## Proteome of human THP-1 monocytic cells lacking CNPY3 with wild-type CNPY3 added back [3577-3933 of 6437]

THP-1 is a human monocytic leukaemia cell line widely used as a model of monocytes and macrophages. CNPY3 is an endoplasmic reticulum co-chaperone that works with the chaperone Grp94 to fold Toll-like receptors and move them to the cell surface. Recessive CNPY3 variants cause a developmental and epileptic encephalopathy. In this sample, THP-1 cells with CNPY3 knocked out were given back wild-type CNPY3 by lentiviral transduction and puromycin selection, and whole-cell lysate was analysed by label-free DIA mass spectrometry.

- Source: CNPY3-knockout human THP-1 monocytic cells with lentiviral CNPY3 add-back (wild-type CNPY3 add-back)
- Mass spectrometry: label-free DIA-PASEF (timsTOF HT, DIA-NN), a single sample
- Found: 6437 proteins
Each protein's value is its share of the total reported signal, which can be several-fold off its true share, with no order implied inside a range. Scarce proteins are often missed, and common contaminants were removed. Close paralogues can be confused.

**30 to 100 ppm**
AAMP; AAR2; AGAP2; AKT1; ALAD; ANAPC7; ANKRD17; ANKS1A; ARHGAP35; ARL6IP4; ASF1A; AVL9; BOLA1; BRD8; CBX8.
CCDC88A; CD58; CD81; CDC23; CPNE2; CPS1; CUSTOS; CYB5R2; DCAF7; DENND3; DHX35; DHX38; DNAJC10; DSG2; EEA1.
EED; EHBP1; EMC4; EP400; EXOC1; EXOC2; FAM3C; FAR1; FLI1; FN3K; FNBP4; FNDC3A; GATB; GINS2; GINS3.
GMEB2; GOLIM4; GSK3A/GSK3B; GTF2H2/GTF2H2C; GXYLT1; HEXIM1; HRC; INCENP; INO80C; KIFBP; LAMTOR2; LSS; MAN2A1; MAP2K2; MAPK3.
MBD2; MED15; MED27; MED4; MEN1; MORF4L2; MPDU1; MPI; MRPL48; MTMR6; NCKIPSD; NEMP1; NFATC1; NFRKB; NOL9.
NUDCD3; ORC4; ORC6; PAK1IP1; PDF; PGK2; PGPEP1; PHRF1; PIGU; PLEKHF2; POLD3; POLR3K; PPP6R3; PSEN1; PTP4A2/PTP4A1.
RAB33A; RAB4A; RACGAP1; RBM19; REXO4; RHOT2; RINT1; ROCK2; SCD; SCOC; SEC23A; SFXN2; SGTB; SLC44A1; SPAG7.
SPR; SRA1; SSH3; STRN4; SUDS3; SYAP1; TAF9/TAF9B; TFDP1; TIMM21; TMEM165; TMEM214; TMEM68; TRIM11; TRIP10; TRMT1L.
TSC22D2/TSC22D1; TTK; UGGT2/UGGT1; UNC119B; USP11; VPS18; VPS33A; WDR89; XRN1; YJU2; ZMYND11; ZNF691; ZNF830.

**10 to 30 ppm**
AACS; ACTR10; ADA; ADAM17; ADO; ADPRS; AKT2; ALX1; ANKRD28; APAF1; ARMCX3; ARRB1; ASAP1; ATG5; ATP9B; BCAP29; BCKDHB; BIRC6.
BRCA1; C2CD5; C2orf49; CARM1; CASP6; CCDC106; CD276; CEBPD; CERT1; CKAP2; CNOT10; COG8; COMMD2; COMMD3; COQ6; COX19; CPQ; CTNNA1.
CTSL; DAXX; DCP2; DCUN1D5; DDB2; DDX10; DHX29; DLGAP5; DNAJB12; DOK2; DYNC1LI2; ECI2; EEF1A2; EEF1AKMT1; EIF4ENIF1; EIF4G2; EMC8; EPDR1.
ERC1; EVL; EXOC5; FAM133B/FAM133A; FAM32A; FANCD2; FASTKD5; FCF1; FCHO1; FHL3; FHOD1; FIS1; FNTB; FRY; GALT; GATC; GMEB1; GOLM1.
GOLT1B; GON7; GOSR2; GPATCH4; HCCS; HERC4; HPS6; HSBP1; IFT27; INTS5; IRF3; ISG20L2; JMJD6; KAT7; KAT8; KBTBD2; KEAP1; KHDC4.
KLHL36; L2HGDH; LENG1; LGALS8; LIN7A; LRRC8C; LY75; MACF1; MAFG; MAP3K20; MAPKAPK2/MAPKAPK3; MAU2; MBD1; MDP1; MED1; MED16; MED29; MGMT.
MIA3; MMP14; MMS22L; MORC3; MPHOSPH6; MRPL30; MRPS21; MRPS24; MSI2; MTIF2; MTPAP; NAA30; NAA35; NCAPG2; NECAP2; NKIRAS2; NPC1; NR3C1.
NRM; NT5C2; NT5C3A; NUDT9; OARD1; OTUD4; PAIP1; PAK4; PARN; PAXBP1; PCM1; PDCD2; PDLIM2; PDSS2; PFKFB4; PHYH; PIP4K2C; POLE.
POLR3A; PPP1R10; PPP2R5C; PPP4R3A; PSME4; PTGES2; PTPRF; PUDP; RAB23; RABGAP1; RAPGEF6; RASGRP2; RBCK1; RFTN1; RFX1; RIGI; RIOK2; RNF126.
RNF214; RPAP1; RPP40; RPS6KA3; RPS6KB2; RRP36; RXRA/RXRB; SAMD1; SCO2; SESN2; SETD1A; SETD3; SETDB1; SHMT1; SLC12A9; SMG9; SNX12; SPG21.
STARD3NL; STX18; STX3; STX5; STX6; SURF1; SZRD1; TAX1BP1; TBC1D24; TBC1D9B; TBK1; TBP; TEX10; TFIP11; TMEM201; TMEM87A; TMUB1; TNS3.
TOR1AIP2; TPX2; TRAF3IP3; TRERF1; TRMT10A; TSSC4; TTC27; TTC5; TTC9C; TTYH3; UBE2B; UBE2H; UBE2T; UBP1; URB1; VIRMA; VPS28; VPS37B.
WDR11; XYLB; YEATS4; YIPF5; YTHDF1; ZDHHC5; ZFPL1; ZNF516.